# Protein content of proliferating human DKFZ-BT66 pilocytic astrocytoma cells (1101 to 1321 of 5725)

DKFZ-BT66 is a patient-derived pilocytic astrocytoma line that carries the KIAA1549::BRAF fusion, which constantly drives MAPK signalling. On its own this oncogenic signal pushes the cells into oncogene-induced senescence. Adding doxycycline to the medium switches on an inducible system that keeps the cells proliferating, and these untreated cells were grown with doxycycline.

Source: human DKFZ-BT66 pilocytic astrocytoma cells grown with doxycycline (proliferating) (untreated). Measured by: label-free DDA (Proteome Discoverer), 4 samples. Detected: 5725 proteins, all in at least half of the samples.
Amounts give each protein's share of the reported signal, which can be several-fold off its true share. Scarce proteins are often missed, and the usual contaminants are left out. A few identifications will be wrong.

1101. AKAP9, A-kinase anchor protein 9: 130 ppm
1102. CHCHD3, MICOS complex subunit MIC19: 130 ppm
1103. CNN2, Calponin-2: 130 ppm
1104. RNF213, E3 ubiquitin-protein ligase RNF213: 130 ppm
1105. CHST14, Carbohydrate sulfotransferase 14: 130 ppm
1106. SLC25A13, Electrogenic aspartate/glutamate antiporter SLC25A13, mitochondrial: 130 ppm
1107. ALDOC, Fructose-bisphosphate aldolase C: 130 ppm
1108. EIF5B, Eukaryotic translation initiation factor 5B: 130 ppm
1109. USP14, Ubiquitin carboxyl-terminal hydrolase 14: 130 ppm
1110. EIF4B, Eukaryotic translation initiation factor 4B: 130 ppm
1111. IDH3B, Isocitrate dehydrogenase [NAD] subunit beta, mitochondrial: 130 ppm
1112. PELP1, Proline-, glutamic acid- and leucine-rich protein 1: 130 ppm
1113. LSM8, U6 snRNA-associated Sm-like protein LSm8: 130 ppm
1114. PSME3, Proteasome activator complex subunit 3: 130 ppm
1115. BZW1, eIF5-mimic protein 2: 130 ppm
1116. PEA15, Astrocytic phosphoprotein PEA-15: 130 ppm
1117. MAGOH, Protein mago nashi homolog: 130 ppm
1118. ABCF1, ATP-binding cassette sub-family F member 1: 130 ppm
1119. APRT, Adenine phosphoribosyltransferase: 130 ppm
1120. CYFIP1, Cytoplasmic FMR1-interacting protein 1: 130 ppm
1121. CSTB, Cystatin-B: 130 ppm
1122. MAP2K1, Dual specificity mitogen-activated protein kinase kinase 1: 130 ppm
1123. LIG1, DNA ligase 1: 130 ppm
1124. SRP68, Signal recognition particle subunit SRP68: 130 ppm
1125. XRN2, 5'-3' exoribonuclease 2: 130 ppm
1126. FUCA2, Plasma alpha-L-fucosidase: 130 ppm
1127. PBXIP1, Pre-B-cell leukemia transcription factor-interacting protein 1: 130 ppm
1128. PSAT1, Phosphoserine aminotransferase: 130 ppm
1129. PDLIM5, PDZ and LIM domain protein 5: 130 ppm
1130. CTPS1, CTP synthase 1: 130 ppm
1131. DBI, Acyl-CoA-binding protein: 130 ppm
1132. AP3D1, AP-3 complex subunit delta-1: 130 ppm
1133. ALCAM, CD166 antigen: 130 ppm
1134. NSF, Vesicle-fusing ATPase: 130 ppm
1135. LAMTOR2, Ragulator complex protein LAMTOR2: 130 ppm
1136. SRPRA, Signal recognition particle receptor subunit alpha: 130 ppm
1137. CXCL6, C-X-C motif chemokine 6: 130 ppm
1138. TWF2, Twinfilin-2: 130 ppm
1139. NPC1, NPC intracellular cholesterol transporter 1: 130 ppm
1140. CPT2, Carnitine O-palmitoyltransferase 2, mitochondrial: 120 ppm
1141. GRHPR, Glyoxylate reductase/hydroxypyruvate reductase: 120 ppm
1142. RABL3, Rab-like protein 3: 120 ppm
1143. CDC42BPB, Serine/threonine-protein kinase MRCK beta: 120 ppm
1144. SEC63, Translocation protein SEC63 homolog: 120 ppm
1145. CARS1, Cysteine--tRNA ligase, cytoplasmic: 120 ppm
1146. RPL38, Large ribosomal subunit protein eL38: 120 ppm
1147. RBM4, RNA-binding protein 4: 120 ppm
1148. IDH3G, Isocitrate dehydrogenase [NAD] subunit gamma, mitochondrial: 120 ppm
1149. RAB31, Ras-related protein Rab-31: 120 ppm
1150. ALDH3A2, Aldehyde dehydrogenase family 3 member A2: 120 ppm
1151. BORCS5, BLOC-1-related complex subunit 5: 120 ppm
1152. CNP, 2',3'-cyclic-nucleotide 3'-phosphodiesterase: 120 ppm
1153. UBE2L3, Ubiquitin-conjugating enzyme E2 L3: 120 ppm
1154. PSMB7, Proteasome subunit beta type-7: 120 ppm
1155. AP3B1, AP-3 complex subunit beta-1: 120 ppm
1156. TUBB4A, Tubulin beta-4A chain: 120 ppm
1157. PCK2, Phosphoenolpyruvate carboxykinase [GTP], mitochondrial: 120 ppm
1158. RAB5B, Ras-related protein Rab-5B: 120 ppm
1159. SCRN1, Secernin-1: 120 ppm
1160. CORO1B, Coronin-1B: 120 ppm
1161. SURF4, Surfeit locus protein 4: 120 ppm
1162. CRIP2, Cysteine-rich protein 2: 120 ppm
1163. DDX19A, ATP-dependent RNA helicase DDX19A: 120 ppm
1164. SRSF6, Serine/arginine-rich splicing factor 6: 120 ppm
1165. LAMA4, Laminin subunit alpha-4: 120 ppm
1166. RMDN3, Regulator of microtubule dynamics protein 3: 120 ppm
1167. MARCKSL1, MARCKS-related protein: 120 ppm
1168. PMPCB, Mitochondrial-processing peptidase subunit beta: 120 ppm
1169. PFAS, Phosphoribosylformylglycinamidine synthase: 120 ppm
1170. NAPA, Alpha-soluble NSF attachment protein: 120 ppm
1171. CAPNS1, Calpain small subunit 1: 120 ppm
1172. FLII, Protein flightless-1 homolog: 120 ppm
1173. PRKRA, Interferon-inducible double-stranded RNA-dependent protein kinase activator A: 120 ppm
1174. TMOD3, Tropomodulin-3: 120 ppm
1175. GNAS, Guanine nucleotide-binding protein G(s) subunit alpha isoforms XLas: 120 ppm
1176. UBR4, E3 ubiquitin-protein ligase UBR4: 120 ppm
1177. ALDH1A3, Retinaldehyde dehydrogenase 3: 120 ppm
1178. IL1B, Interleukin-1 beta: 120 ppm
1179. DNAJA2, DnaJ homolog subfamily A member 2: 120 ppm
1180. KPNA4, Importin subunit alpha-3: 120 ppm
1181. MLEC, Malectin: 120 ppm
1182. SPARC, SPARC: 120 ppm
1183. EPN2, Epsin-2: 120 ppm
1184. SULF2, Extracellular sulfatase Sulf-2: 120 ppm
1185. PDXDC1, Pyridoxal-dependent decarboxylase domain-containing protein 1: 120 ppm
1186. NDUFA10, NADH dehydrogenase [ubiquinone] 1 alpha subcomplex subunit 10, mitochondrial: 120 ppm
1187. CD109, CD109 antigen: 120 ppm
1188. MMUT, Methylmalonyl-CoA mutase, mitochondrial: 120 ppm
1189. PTGES, Prostaglandin E synthase: 120 ppm
1190. TMX3, Protein disulfide-isomerase TMX3: 120 ppm
1191. PSMD13, 26S proteasome non-ATPase regulatory subunit 13: 120 ppm
1192. RTRAF, RNA transcription, translation and transport factor protein: 120 ppm
1193. PRAF2, PRA1 family protein 2: 120 ppm
1194. PTMS, Parathymosin: 120 ppm
1195. PDCD6, Programmed cell death protein 6: 120 ppm
1196. LRPAP1, Alpha-2-macroglobulin receptor-associated protein: 120 ppm
1197. CCN2, CCN family member 2: 120 ppm
1198. PSPC1, Paraspeckle component 1: 120 ppm
1199. PSMD4, 26S proteasome non-ATPase regulatory subunit 4: 120 ppm
1200. ERLIN1, Erlin-1: 120 ppm
1201. TRAM1, Translocating chain-associated membrane protein 1: 120 ppm
1202. RDH11, Retinol dehydrogenase 11: 110 ppm
1203. LAS1L, Ribosomal biogenesis protein LAS1L: 110 ppm
1204. SUMO1, Small ubiquitin-related modifier 1: 110 ppm
1205. RNPEP, Aminopeptidase B: 110 ppm
1206. SMC4, Structural maintenance of chromosomes protein 4: 110 ppm
1207. IFI16, Gamma-interferon-inducible protein 16: 110 ppm
1208. SEC24A, Protein transport protein Sec24A: 110 ppm
1209. SMC2, Structural maintenance of chromosomes protein 2: 110 ppm
1210. PSMB4, Proteasome subunit beta type-4: 110 ppm
1211. EIF3J, Eukaryotic translation initiation factor 3 subunit J: 110 ppm
1212. COMT, Catechol O-methyltransferase: 110 ppm
1213. RPL29, Large ribosomal subunit protein eL29: 110 ppm
1214. REEP5, Receptor expression-enhancing protein 5: 110 ppm
1215. HLA-H, Putative HLA class I histocompatibility antigen, alpha chain H: 110 ppm
1216. AMOTL2, Angiomotin-like protein 2: 110 ppm
1217. NOP56, Nucleolar protein 56: 110 ppm
1218. PTRHD1, Putative peptidyl-tRNA hydrolase PTRHD1: 110 ppm
1219. SNX6, Sorting nexin-6: 110 ppm
1220. PMPCA, Mitochondrial-processing peptidase subunit alpha: 110 ppm
1221. DHX30, ATP-dependent RNA helicase DHX30: 110 ppm
1222. TMEM33, Transmembrane protein 33: 110 ppm
1223. G3BP2, Ras GTPase-activating protein-binding protein 2: 110 ppm
1224. LRRFIP1, Leucine-rich repeat flightless-interacting protein 1: 110 ppm
1225. COPE, Coatomer subunit epsilon: 110 ppm
1226. HIP1, Huntingtin-interacting protein 1: 110 ppm
1227. PNN, Pinin: 110 ppm
1228. RAB21, Ras-related protein Rab-21: 110 ppm
1229. ERGIC1, Endoplasmic reticulum-Golgi intermediate compartment protein 1: 110 ppm
1230. IKBIP, Inhibitor of nuclear factor kappa-B kinase-interacting protein: 110 ppm
1231. NOP16, Nucleolar protein 16: 110 ppm
1232. IDH1, Isocitrate dehydrogenase [NADP] cytoplasmic: 110 ppm
1233. NUP214, Nuclear pore complex protein Nup214: 110 ppm
1234. MRC2, C-type mannose receptor 2: 110 ppm
1235. POFUT2, GDP-fucose protein O-fucosyltransferase 2: 110 ppm
1236. NPTN, Neuroplastin: 110 ppm
1237. NDUFB9, NADH dehydrogenase [ubiquinone] 1 beta subcomplex subunit 9: 110 ppm
1238. MOV10, Helicase MOV-10: 110 ppm
1239. TM9SF3, Transmembrane 9 superfamily member 3: 110 ppm
1240. EIF3F, Eukaryotic translation initiation factor 3 subunit F: 110 ppm
1241. ATP6V1E1, V-type proton ATPase subunit E 1: 110 ppm
1242. CCDC97, Coiled-coil domain-containing protein 97: 110 ppm
1243. PPP1CB, Serine/threonine-protein phosphatase PP1-beta catalytic subunit: 110 ppm
1244. CDCP1, CUB domain-containing protein 1: 110 ppm
1245. VPS29, Vacuolar protein sorting-associated protein 29: 110 ppm
1246. FAP, Prolyl endopeptidase FAP: 110 ppm
1247. HSPA4L, Heat shock 70 kDa protein 4L: 110 ppm
1248. SLK, STE20-like serine/threonine-protein kinase: 110 ppm
1249. PLAUR, Urokinase plasminogen activator surface receptor: 110 ppm
1250. STT3A, Dolichyl-diphosphooligosaccharide--protein glycosyltransferase subunit STT3A: 110 ppm
1251. MTREX, Exosome RNA helicase MTR4: 110 ppm
1252. MYO6, Unconventional myosin-VI: 110 ppm
1253. CTSZ, Cathepsin Z: 110 ppm
1254. PABPN1, Polyadenylate-binding protein 2: 110 ppm
1255. LARP4B, La-related protein 4B: 110 ppm
1256. STK39, STE20/SPS1-related proline-alanine-rich protein kinase: 110 ppm
1257. NDUFA13, NADH dehydrogenase [ubiquinone] 1 alpha subcomplex subunit 13: 110 ppm
1258. FAM3C, Protein FAM3C: 110 ppm
1259. HADH, Hydroxyacyl-coenzyme A dehydrogenase, mitochondrial: 110 ppm
1260. POSTN, Periostin: 110 ppm
1261. ARHGEF2, Rho guanine nucleotide exchange factor 2: 110 ppm
1262. RPL37A, Large ribosomal subunit protein eL43: 110 ppm
1263. UBE2M, NEDD8-conjugating enzyme Ubc12: 110 ppm
1264. SDHB, Succinate dehydrogenase [ubiquinone] iron-sulfur subunit, mitochondrial: 110 ppm
1265. NUCB2, Nucleobindin-2: 110 ppm
1266. PPP1R12A, Protein phosphatase 1 regulatory subunit 12A: 110 ppm
1267. RRM1, Ribonucleoside-diphosphate reductase large subunit: 110 ppm
1268. NDUFV2, NADH dehydrogenase [ubiquinone] flavoprotein 2, mitochondrial: 110 ppm
1269. GSPT1, Eukaryotic peptide chain release factor GTP-binding subunit ERF3A: 110 ppm
1270. ACADM, Medium-chain specific acyl-CoA dehydrogenase, mitochondrial: 110 ppm
1271. AGO2, Protein argonaute-2: 110 ppm
1272. SACM1L, Phosphatidylinositol-3-phosphatase SAC1: 110 ppm
1273. SQSTM1, Sequestosome-1: 110 ppm
1274. RAB18, Ras-related protein Rab-18: 110 ppm
1275. SUMF2, Inactive C-alpha-formylglycine-generating enzyme 2: 110 ppm
1276. NRP1, Neuropilin-1: 110 ppm
1277. ITPR3, Inositol 1,4,5-trisphosphate-gated calcium channel ITPR3: 110 ppm
1278. CXCL1, Growth-regulated alpha protein: 110 ppm
1279. TCERG1, Transcription elongation regulator 1: 110 ppm
1280. H1-2, Histone H1.2: 110 ppm
1281. DAZAP1, DAZ-associated protein 1: 110 ppm
1282. COL1A2, Collagen alpha-2(I) chain: 110 ppm
1283. ANP32E, Acidic leucine-rich nuclear phosphoprotein 32 family member E: 110 ppm
1284. GLS, Glutaminase kidney isoform, mitochondrial: 110 ppm
1285. GLOD4, Glyoxalase domain-containing protein 4: 100 ppm
1286. ARL6IP5, PRA1 family protein 3: 100 ppm
1287. PTGR1, Prostaglandin reductase 1: 100 ppm
1288. ACOX1, Peroxisomal acyl-coenzyme A oxidase 1: 100 ppm
1289. RAB32, Ras-related protein Rab-32: 100 ppm
1290. MTA1, Metastasis-associated protein MTA1: 100 ppm
1291. NOP58, Nucleolar protein 58: 100 ppm
1292. EMD, Emerin: 100 ppm
1293. CFL2, Cofilin-2: 100 ppm
1294. MMP14, Matrix metalloproteinase-14: 100 ppm
1295. HM13, Signal peptide peptidase: 100 ppm
1296. MCCC2, Methylcrotonoyl-CoA carboxylase beta chain, mitochondrial: 100 ppm
1297. PDS5B, Sister chromatid cohesion protein PDS5 homolog B: 100 ppm
1298. ETF1, Eukaryotic peptide chain release factor subunit 1: 100 ppm
1299. NPLOC4, Nuclear protein localization protein 4 homolog: 100 ppm
1300. TOR4A, Torsin-4A: 100 ppm
1301. ACOT2, Acyl-coenzyme A thioesterase 2, mitochondrial: 100 ppm
1302. SNX2, Sorting nexin-2: 100 ppm
1303. ENAH, Protein enabled homolog: 100 ppm
1304. COL7A1, Collagen alpha-1(VII) chain: 100 ppm
1305. DNAJC10, DnaJ homolog subfamily C member 10: 100 ppm
1306. CD47, Leukocyte surface antigen CD47: 100 ppm
1307. NUP133, Nuclear pore complex protein Nup133: 100 ppm
1308. DPP7, Dipeptidyl peptidase 2: 100 ppm
1309. ARF6, ADP-ribosylation factor 6: 100 ppm
1310. ZNF207, BUB3-interacting and GLEBS motif-containing protein ZNF207: 100 ppm
1311. EIF4A2, Eukaryotic initiation factor 4A-II: 100 ppm
1312. OLA1, Obg-like ATPase 1: 100 ppm
1313. SUN2, SUN domain-containing protein 2: 100 ppm
1314. PRP4K, Serine/threonine-protein kinase PRP4 homolog: 100 ppm
1315. GNG12, Guanine nucleotide-binding protein G(I)/G(S)/G(O) subunit gamma-12: 100 ppm
1316. MAVS, Mitochondrial antiviral-signaling protein: 100 ppm
1317. SLC25A1, Tricarboxylate transport protein, mitochondrial: 100 ppm
1318. MPHOSPH6, M-phase phosphoprotein 6: 100 ppm
1319. OS9, Protein OS-9: 100 ppm
1320. DNAJC3, DnaJ homolog subfamily C member 3: 100 ppm
1321. PFDN2, Prefoldin subunit 2: 100 ppm